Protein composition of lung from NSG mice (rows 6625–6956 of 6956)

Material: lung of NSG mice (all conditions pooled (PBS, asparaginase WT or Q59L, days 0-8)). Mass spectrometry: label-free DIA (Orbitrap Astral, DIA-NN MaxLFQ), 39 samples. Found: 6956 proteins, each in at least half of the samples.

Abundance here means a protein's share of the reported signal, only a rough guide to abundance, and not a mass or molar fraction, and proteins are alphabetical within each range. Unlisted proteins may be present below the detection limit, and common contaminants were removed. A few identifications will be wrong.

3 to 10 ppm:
gene,protein_id,protein
Acvr1b,Q61271,Activin receptor type-1B
Adat3,Q6PAT0,Probable inactive tRNA-specific adenosine deaminase-like protein 3
Adcy5,P84309,Adenylate cyclase type 5
Adcy7,P51829,Adenylate cyclase type 7
Ahdc1,Q6PAL7,Transcription factor Gibbin
Amotl1,Q9D4H4,Angiomotin-like protein 1
Ankrd13c,Q3UX43,Ankyrin repeat domain-containing protein 13C
Ankrd29,D3YVV3,Ankyrin repeat domain 29
Ap4b1,Q9WV76,AP-4 complex subunit beta-1
Arhgap15,Q811M1,Rho GTPase-activating protein 15
Arhgef3,Q91X46,Rho guanine nucleotide exchange factor 3
Arid4a,F8VPQ2,AT-rich interactive domain-containing protein 4A
Arid4b,A2CG63,AT-rich interactive domain-containing protein 4B
Ark2n,Q8BH50,Protein ARK2N
Armcx1,Q9CX83,Armadillo repeat-containing X-linked protein 1
Armcx2,Q6A058,Armadillo repeat-containing X-linked protein 2
Atm,Q62388,Serine-protein kinase ATM
Bbs2,Q9CWF6,BBSome complex member BBS2
Bicra,F8VPZ9,BRD4-interacting chromatin-remodeling complex-associated protein
Bok,O35425,Bcl-2-related ovarian killer protein
Brat1,Q8C3R1,Integrator complex assembly factor BRAT1
Brd1,G5E8P1,Bromodomain-containing protein 1
Brd9,Q3UQU0,Bromodomain-containing protein 9
Bud13,Q8R149,BUD13 homolog
Cacnb2,Q8CC27,Voltage-dependent L-type calcium channel subunit beta-2
Cacnb3,P54285,Voltage-dependent L-type calcium channel subunit beta-3
Castor2,Q8CAB8,Cytosolic arginine sensor for mTORC1 subunit 2
Ccdc85a,Q5SP85,Coiled-coil domain-containing protein 85A
Cckar,O08786,Cholecystokinin receptor type A
Cdc123,Q8CII2,Translation initiation factor eIF2 assembly protein
Cdh16,O88338,Cadherin-16
Cdk5rap2,Q8K389,CDK5 regulatory subunit-associated protein 2
Cdkn1c,P49919,Cyclin-dependent kinase inhibitor 1C
Cep78,Q6IRU7,Centrosomal protein of 78 kDa
Chmp4c,Q9D7F7,Charged multivesicular body protein 4c
Cibar1,Q8BP22,CBY1-interacting BAR domain-containing protein 1
Cimip2b,A2AIP0,Ciliary microtubule inner protein 2B
Clcn6,O35454,H(+)/Cl(-) exchange transporter 6
Clec10a,P49300,C-type lectin domain family 10 member A
Cmip,Q9D486,C-Maf-inducing protein
Cox19,Q8K0C8,Cytochrome c oxidase assembly protein COX19
Cox4i2,Q91W29,"Cytochrome c oxidase subunit 4 isoform 2, mitochondrial"
Cracd,Q5PR69,Capping protein-inhibiting regulator of actin dynamics
Crebbp,P45481,Histone lysine acetyltransferase CREBBP
Crppa,Q5RJG7,D-ribitol-5-phosphate cytidylyltransferase
Ctcf,Q61164,Transcriptional repressor CTCF
Dctpp1,Q9QY93,dCTP pyrophosphatase 1
Ddx54,Q8K4L0,ATP-dependent RNA helicase DDX54
Dgkg,Q91WG7,Diacylglycerol kinase gamma
Dus2,Q9D7B1,tRNA-dihydrouridine(20) synthase [NAD(P)+]-like
Dxo,O70348,Decapping and exoribonuclease protein
Ecd,Q9CS74,Protein ecdysoneless homolog
Eef1akmt2,Q9D853,EEF1A lysine methyltransferase 2
Epx,P49290,Eosinophil peroxidase
Ercc5,P35689,DNA excision repair protein ERCC-5
Errfi1,Q99JZ7,ERBB receptor feedback inhibitor 1
Etnk1,Q9D4V0,Ethanolamine kinase 1
F7,P70375,Coagulation factor VII
Fads6,Q80UG1,Fatty acid desaturase 6
Fam221a,Q8C790,Protein FAM221A
Fbxo21,Q8VDH1,F-box only protein 21
Fem1b,Q9Z2G0,Protein fem-1 homolog B
Flywch1,Q8CI03,FLYWCH-type zinc finger-containing protein 1
Frs2,Q8C180,Fibroblast growth factor receptor substrate 2
Gch1,Q05915,GTP cyclohydrolase 1
Gemin6,Q9CX53,Gem-associated protein 6
Ghr,P16882,Growth hormone receptor
Glb1l,Q8VC60,Beta-galactosidase-1-like protein
Glt28d2,Q8BML3,UDP-N-acetylglucosamine transferase subunit ALG13
Golm2,Q6P2L7,Protein GOLM2
Gon4l,Q9DB00,GON-4-like protein
Gpc3,Q8CFZ4,Glypican-3
Gprasp1,Q5U4C1,G-protein coupled receptor-associated sorting protein 1
Gtf2e2,Q9D902,General transcription factor IIE subunit 2
Gtpbp2,Q3UJK4,GTP-binding protein 2
Guf1,Q8C3X4,"Translation factor Guf1, mitochondrial"
Habp4,Q9JKS5,Intracellular hyaluronan-binding protein 4
Hat1,Q8BY71,Histone acetyltransferase type B catalytic subunit
Haus7,Q8BKT8,HAUS augmin-like complex subunit 7
Haus8,Q99L00,HAUS augmin-like complex subunit 8
Hmcn2,A2AJ76,Hemicentin-2
Idnk,Q8R0J8,Probable gluconokinase
Ift56,Q8BS45,Intraflagellar transport protein 56
Ift81,O35594,Intraflagellar transport protein 81 homolog
Ift88,Q61371,Intraflagellar transport protein 88 homolog
Iqce,Q6PCQ0,IQ domain-containing protein E
Irf5,P56477,Interferon regulatory factor 5
Itpripl2,Q3UV16,"Inositol 1,4,5-trisphosphate receptor-interacting protein-like 2"
Kat6a,Q8BZ21,Histone acetyltransferase KAT6A
Kat8,Q9D1P2,Histone acetyltransferase KAT8
Kbtbd4,Q8R179,Kelch repeat and BTB domain-containing protein 4
Klhl36,Q8R124,Kelch-like protein 36
Kmt2d,Q6PDK2,Histone-lysine N-methyltransferase 2D
Lamc3,Q9R0B6,Laminin subunit gamma-3
Leng9,Q8BTN6,Leukocyte receptor cluster member 9
Lrrc75a,Q7TSF4,Leucine-rich repeat-containing protein 75A
LRWD1,Q8BUI3,Leucine-rich repeat and WD repeat-containing protein 1
Marchf6,Q6ZQ89,E3 ubiquitin-protein ligase MARCHF6
Mark1,Q8VHJ5,Serine/threonine-protein kinase MARK1
Mboat2,Q8R3I2,Membrane-bound glycerophospholipid O-acyltransferase 2
Mbtd1,Q6P5G3,MBT domain-containing protein 1
Med18,Q9CZ82,Mediator of RNA polymerase II transcription subunit 18
Med6,Q921D4,Mediator of RNA polymerase II transcription subunit 6
Mphosph8,Q3TYA6,M-phase phosphoprotein 8
Mrps11,Q9DCA2,Small ribosomal subunit protein uS11m
Mrs2,Q5NCE8,"Magnesium transporter MRS2 homolog, mitochondrial"
Msantd4,Q91YU3,Myb/SANT-like DNA-binding domain-containing protein 4
Msl1,Q6PDM1,Male-specific lethal 1 homolog
Mtrf1l,Q8BJU9,"Peptide chain release factor 1-like, mitochondrial"
Mtrr,Q8C1A3,Methionine synthase reductase
Myrf,Q3UR85,Myelin regulatory factor
Naa30,Q8CES0,N-alpha-acetyltransferase 30
Nacc1,Q7TSZ8,Nucleus accumbens-associated protein 1
Ncaph,Q8C156,Condensin complex subunit 2
Ngdn,Q9DB96,Neuroguidin
Nin,Q61043,Ninein
Nkiras2,Q9CR56,NF-kappa-B inhibitor-interacting Ras-like protein 2
Nktr,P30415,NK-tumor recognition protein
Nmd3,Q99L48,60S ribosomal export protein NMD3
Nol10,Q5RJG1,Nucleolar protein 10
Nop53,Q8BK35,Ribosome biogenesis protein NOP53
Nprl3,Q8VIJ8,GATOR1 complex protein NPRL3
Nsd2,Q8BVE8,Histone-lysine N-methyltransferase NSD2
Nsun5,Q8K4F6,28S rRNA (cytosine-C(5))-methyltransferase
Ntn4,Q9JI33,Netrin-4
Pacc1,Q9D771,Proton-activated chloride channel
Pde2a,Q922S4,"cGMP-dependent 3',5'-cyclic phosphodiesterase"
Pex16,Q91XC9,Peroxisomal membrane protein PEX16
Pex39,Q9D727,Peroxisomal biogenesis factor 39
Phf24,Q80TL4,PHD finger protein 24
Pick1,Q62083,PRKCA-binding protein
Pik3r2,O08908,Phosphatidylinositol 3-kinase regulatory subunit beta
Pnisr,A2AJT4,Arginine/serine-rich protein PNISR
Ppan,Q91YU8,Suppressor of SWI4 1 homolog
Ppp1r16a,Q923M0,Protein phosphatase 1 regulatory subunit 16A
Prkrip1,Q9CWV6,PRKR-interacting protein 1
Prkx,Q922R0,cAMP-dependent protein kinase catalytic subunit PRKX
Prmt9,Q3U3W5,Protein arginine N-methyltransferase 9
Proser2,Q8C5R2,Proline and serine-rich protein 2
Prr14,Q7TPN9,Proline-rich protein 14
Ptcd2,Q8R3K3,"Pentatricopeptide repeat-containing protein 2, mitochondrial"
Ptpru,B1AUH1,Receptor-type tyrosine-protein phosphatase U
R3hdm2,Q80TM6,R3H domain-containing protein 2
Ralgps2,Q9ERD6,Ras-specific guanine nucleotide-releasing factor RalGPS2
Rasef,Q5RI75,Ras and EF-hand domain-containing protein homolog
Rbl2,Q64700,Retinoblastoma-like protein 2
Rbm12b2,Q66JV4,RNA-binding protein 12B-B
Rere,Q80TZ9,Arginine-glutamic acid dipeptide repeats protein
Retreg1,Q8VE91,Reticulophagy regulator 1
Rfesd,Q8K2P6,Rieske domain-containing protein
Rfx5,Q9JL61,DNA-binding protein Rfx5
Rhod,P97348,Rho-related GTP-binding protein RhoD
Rhof,Q8BYP3,Rho-related GTP-binding protein RhoF
Riok2,Q9CQS5,Serine/threonine-protein kinase RIO2
Rmnd1,Q8CI78,Required for meiotic nuclear division protein 1 homolog
Rnaseh2b,Q80ZV0,Ribonuclease H2 subunit B
Rnf113a2,Q14B01,Ring finger protein 113A2
Rp1,P56716,Oxygen-regulated protein 1
Rpl36a,P83882,Large ribosomal subunit protein eL42
Rrp15,Q9CYX7,RRP15-like protein
Rusc2,Q80U22,AP-4 complex accessory subunit RUSC2
Rxra,P28700,Retinoic acid receptor RXR-alpha
Rxrb,P28704,Retinoic acid receptor RXR-beta
Sdhaf1,Q3U276,"Succinate dehydrogenase assembly factor 1, mitochondrial"
Senp7,Q8BUH8,Sentrin-specific protease 7
Sfrp1,Q8C4U3,Secreted frizzled-related protein 1
Sgtb,Q8VD33,Small glutamine-rich tetratricopeptide repeat-containing protein beta
Sh3bp2,Q06649,SH3 domain-binding protein 2
Shoc2,O88520,Leucine-rich repeat protein SHOC-2
Shprh,Q7TPQ3,E3 ubiquitin-protein ligase SHPRH
Slc15a2,Q9ES07,Solute carrier family 15 member 2
Slc25a32,Q8BMG8,Solute carrier family 25 member 32
Slc25a40,Q8BGP6,Mitochondrial glutathione transporter SLC25A40
Slc26a2,Q62273,Sulfate transporter
Slc4a7,Q8BTY2,Sodium bicarbonate cotransporter 3
Slc7a8,Q9QXW9,Large neutral amino acids transporter small subunit 2
Slco4c1,Q8BGD4,Solute carrier organic anion transporter family member 4C1
Slfn1,Q9Z0I7,Schlafen family member 1
Smap,Q9R0P4,Small acidic protein
Smim12,Q78RX3,Small integral membrane protein 12
Snupn,Q80W37,Snurportin-1
Snx16,Q8C080,Sorting nexin-16
Spag1,Q80ZX8,Sperm-associated antigen 1
Spata13,Q5DU57,Spermatogenesis-associated protein 13
Srcin1,Q9QWI6,SRC kinase signaling inhibitor 1
Srpx,Q9R0M3,Sushi-repeat-containing protein SRPX
Stk16,O88697,Serine/threonine-protein kinase 16
Sult5a1,Q91X36,Sulfotransferase
Sumf1,Q8R0F3,Formylglycine-generating enzyme
Surf2,P09926,Surfeit locus protein 2
Syt15,Q8C6N3,Synaptotagmin-15
Syt7,Q9R0N7,Synaptotagmin-7
Tada3,Q8R0L9,Transcriptional adapter 3
Taf3,Q5HZG4,Transcription initiation factor TFIID subunit 3
Tatdn3,Q3U1C6,Putative deoxyribonuclease TATDN3
Tbc1d12,Q6A039,TBC1 domain family member 12
Tbc1d22b,Q80VE5,"TBC1 domain family, member 22B"
Tcf4,Q60722,Transcription factor 4
Tekt1,Q9DAJ2,Tektin-1
Terf2ip,Q91VL8,Telomeric repeat-binding factor 2-interacting protein 1
Thsd7a,Q69ZU6,Thrombospondin type-1 domain-containing protein 7A
Thumpd2,Q9CZB3,U6 snRNA (guanine-N(2))-methyltransferase THUMPD2
Tiam1,Q60610,Rho guanine nucleotide exchange factor TIAM1
Timm29,Q8BGX2,Mitochondrial import inner membrane translocase subunit Tim29
Tmco3,Q8BH01,Transmembrane and coiled-coil domain-containing protein 3
Tmem131,O70472,Transmembrane protein 131
Tmem260,Q8BMD6,Protein O-mannosyl-transferase TMEM260
Tmem59,Q9QY73,Transmembrane protein 59
Tomm20,Q9DCC8,Mitochondrial import receptor subunit TOM20 homolog
Tpst1,O70281,Protein-tyrosine sulfotransferase 1
Traf3,Q60803,TNF receptor-associated factor 3
Traf3ip2,Q8N7N6,E3 ubiquitin ligase TRAF3IP2
Trarg1,Q8C838,Trafficking regulator of GLUT4 1
Tril,Q9DBY4,TLR4 interactor with leucine rich repeats
Trmt11,Q9CWH5,tRNA (guanine(10)-N(2))-methyltransferase TRMT11
Trmt112,Q9DCG9,Multifunctional methyltransferase subunit TRM112-like protein
Tsfm,Q9CZR8,"Elongation factor Ts, mitochondrial"
Tspyl1,O88852,Testis-specific Y-encoded-like protein 1
Ttpal,Q9D3D0,Alpha-tocopherol transfer protein-like
Ube2f,Q9CY34,NEDD8-conjugating enzyme UBE2F
Ugt1a6b,K9J7B2,UDP-glucuronosyltransferase
Uimc1,Q5U5Q9,BRCA1-A complex subunit RAP80
Upk1b,Q9Z2C6,Uroplakin-1b
Urgcp,Q5NCI0,Up-regulator of cell proliferation
Usp38,Q8BW70,Ubiquitin carboxyl-terminal hydrolase 38
Usp40,Q8BWR4,Ubiquitin carboxyl-terminal hydrolase 40
Usp43,Q8BUM9,Ubiquitin carboxyl-terminal hydrolase 43
Utp25,Q8BTT6,U3 small nucleolar RNA-associated protein 25 homolog
Utp3,Q9JI13,Something about silencing protein 10
Uxs1,Q91XL3,UDP-glucuronic acid decarboxylase 1
Vegfa,Q00731,"Vascular endothelial growth factor A, long form"
Vnn3,Q9QZ25,Vascular non-inflammatory molecule 3
Wdr19,Q3UGF1,WD repeat-containing protein 19
Wdr90,Q6ZPG2,WD repeat-containing protein 90
Whr1,Q9JHN8,Winged helix repair factor 1
Wrn,O09053,Bifunctional 3'-5' exonuclease/ATP-dependent helicase WRN
Yeats2,Q3TUF7,YEATS domain-containing protein 2
Zbtb4,Q5F293,Zinc finger and BTB domain-containing protein 4
Zfp384,E9Q1A5,Zinc finger protein 384
Zgpat,Q8VDM1,Zinc finger CCCH-type with G patch domain-containing protein

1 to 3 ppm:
gene,accession,name
Agtpbp1,Q641K1,Cytosolic carboxypeptidase 1
Akr1b8,P45377,Aldose reductase-related protein 2
Anapc10,Q8K2H6,Anaphase-promoting complex subunit 10
Angptl3,Q9R182,Angiopoietin-related protein 3
Anks3,Q9CZK6,Ankyrin repeat and SAM domain-containing protein 3
Arl14ep,Q8BIX3,ARL14 effector protein
Brpf1,B2RRD7,Peregrin
Btf3l4,Q9CQH7,Transcription factor BTF3 homolog 4
Ccdc28a,Q8CEI3,Coiled-coil domain containing 28A
Cd248,Q91V98,Endosialin
Cdk19,Q8BWD8,Cyclin-dependent kinase 19
Cdyl,Q9WTK2,Chromodomain Y-like protein
Cfap45,Q9D9U9,Cilia- and flagella-associated protein 45
Cgas,Q8C6L5,Cyclic GMP-AMP synthase
Chrm2,Q9ERZ4,Muscarinic acetylcholine receptor M2
Clec4a,Q9QZ15,C-type lectin domain family 4 member A
Coil,Q5SU73,Coilin
Cracr2b,Q80ZJ8,EF-hand calcium-binding domain-containing protein 4A
Ctsc,P97821,Dipeptidyl peptidase 1
Ddx51,Q6P9R1,ATP-dependent RNA helicase DDX51
Dtx3,Q80V91,Probable E3 ubiquitin-protein ligase DTX3
Elf2,Q9JHC9,ETS-related transcription factor Elf-2
Entr1,A2AIW0,Endosome-associated-trafficking regulator 1
Erich3,F6QRE9,Glutamate rich 3
Evc2,Q8K1G2,Limbin
Exph5,Q0VAV2,Exophilin-5
Faim,Q9WUD8,Fas apoptotic inhibitory molecule 1
Fmn1,Q05860,Formin-1
Gabpb1,Q00420,GA-binding protein subunit beta-1
Gmeb1,Q9JL60,Glucocorticoid modulatory element-binding protein 1
Helz,Q6DFV5,Probable helicase with zinc finger domain
Ift43,Q9DA69,Intraflagellar transport protein 43 homolog
Ighmbp2,P40694,DNA-binding protein SMUBP-2
Ildr1,Q8CBR1,Immunoglobulin-like domain-containing receptor 1
Inpp5e,Q9JII1,Phosphatidylinositol polyphosphate 5-phosphatase type IV
Irf6,P97431,Interferon regulatory factor 6
Itpka,Q8R071,Inositol-trisphosphate 3-kinase A
Kcnrg,Q2TUM3,Potassium channel regulatory protein
Kctd17,E0CYQ0,Potassium channel tetramerisation domain containing 17
L3mbtl3,Q8BLB7,Lethal(3)malignant brain tumor-like protein 3
Mafg,O54790,Transcription factor MafG
Magee1,Q6PCZ4,Melanoma-associated antigen E1
Mettl2,Q8BMK1,tRNA N(3)-cytidine methyltransferase METTL2
Mga,A2AWL7,MAX gene-associated protein
Mospd3,Q8BGG6,Motile sperm domain-containing protein 3
Mrpl48,Q8JZS9,Large ribosomal subunit protein mL48
Msl2,Q69ZF8,E3 ubiquitin-protein ligase MSL2
Ncoa6,Q9JL19,Nuclear receptor coactivator 6
Nhej1,Q3KNJ2,Non-homologous end-joining factor 1
Nmnat3,Q99JR6,Nicotinamide/nicotinic acid mononucleotide adenylyltransferase 3
Nrde2,Q80XC6,Nuclear exosome regulator NRDE2
Pde1b,Q01065,"Dual specificity calcium/calmodulin-dependent 3',5'-cyclic nucleotide phosphodiesterase 1B"
Pex13,Q9D0K1,Peroxisomal membrane protein PEX13
Phf23,Q8BSN5,PHD finger protein 23
Pibf1,E9Q6K3,Progesterone immunomodulatory binding factor 1
Ppcdc,Q8BZB2,Phosphopantothenoylcysteine decarboxylase
Ptp4a3,Q9D658,Protein tyrosine phosphatase type IVA 3
Q8R092,Q8R092,Protein C1orf43 homolog
Q9CWU4,Q9CWU4,UPF0690 protein C1orf52 homolog
Q9D9H8,Q9D9H8,Mitochondrial protein C2orf69 homolog
Rab37,Q9JKM7,Ras-related protein Rab-37
Ranbp6,Q8BIV3,Ran-binding protein 6
Rbm45,Q8BHN5,RNA-binding protein 45
Rbmx2,Q8R0F5,"RNA-binding motif protein, X-linked 2"
Reep1,Q8BGH4,Receptor expression-enhancing protein 1
Relb,Q04863,Transcription factor RelB
Rnaseh1,O70338,Ribonuclease H1
Rnpc3,Q3UZ01,RNA-binding region-containing protein 3
Rreb1,Q3UH06,Ras-responsive element-binding protein 1
Rspry1,Q8BVR6,RING finger and SPRY domain-containing protein 1
Samd10,Q7TST3,Sterile alpha motif domain-containing protein 10
Sh3bp5l,Q99LH9,SH3 domain-binding protein 5-like
Smpd3,Q9JJY3,Sphingomyelin phosphodiesterase 3
Snrnp27,Q8K194,U4/U6.U5 small nuclear ribonucleoprotein 27 kDa protein
Stk11ip,Q3TAA7,Serine/threonine-protein kinase 11-interacting protein
Sumo3,Q9Z172,Small ubiquitin-related modifier 3
Syvn1,Q9DBY1,E3 ubiquitin-protein ligase synoviolin
Tead3,P70210,Transcriptional enhancer factor TEF-5
Tmco6,Q8BQX5,Transmembrane and coiled-coil domain-containing protein 6
Tmem102,Q3UPR7,Transmembrane protein 102
Tmem38b,Q9DAV9,Trimeric intracellular cation channel type B
Traf1,P39428,TNF receptor-associated factor 1
Tspyl4,Q8VD63,Testis-specific Y-encoded-like protein 4
Tusc1,Q673H1,Tumor suppressor candidate gene 1 protein homolog
Ubn1,Q4G0F8,Ubinuclein-1
Upf3a,Q3ULJ3,UPF3 regulator of nonsense transcripts homolog A (Yeast)
Vps13b,Q80TY5,Intermembrane lipid transfer protein VPS13B
Wnt9a,Q8R5M2,Protein Wnt-9a
Wrap73,Q9JM98,WD repeat-containing protein WRAP73
Zfand2b,Q91X58,AN1-type zinc finger protein 2B
Znf516,Q7TSH3,Zinc finger protein 516
Znf652,Q5DU09,Zinc finger protein 652